== Macoilin (Maco1) in Rattus norvegicus ==

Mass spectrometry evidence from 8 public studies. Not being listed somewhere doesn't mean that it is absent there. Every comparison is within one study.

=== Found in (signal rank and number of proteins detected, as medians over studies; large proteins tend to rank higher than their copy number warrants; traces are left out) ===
cultured neuronal cells | #2100 of 6300 (1 study)
neurointermediate lobe of pituitary | #3800 of 7800 (1 study)
hippocampus | #3800 of 7300 (2 studies, 2800 to 4800)
heart primordium | #4000 of 7200 (1 study)
primitive heart tube | #4500 of 7100 (1 study)
INS-1E cells | #6400 of 10000 (1 study)

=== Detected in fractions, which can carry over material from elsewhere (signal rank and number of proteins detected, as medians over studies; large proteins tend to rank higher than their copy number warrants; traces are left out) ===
L6 myoblasts, membranes | #1000 of 6200 (1 study)

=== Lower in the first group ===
7-day myotubes vs undifferentiated myoblasts, in membrane-enriched fraction of rat L6 myoblast cell line differentiated into myotubes: 1.3-fold (n=3)

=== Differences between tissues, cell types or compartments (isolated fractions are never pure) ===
synaptic vesicle fraction vs synaptosome fraction, in Rattus norvegicus brain: 4.6-fold higher (n=3)
membrane fraction vs total lysate, in Rattus norvegicus INS-1E cells: 2.1-fold higher (n=3)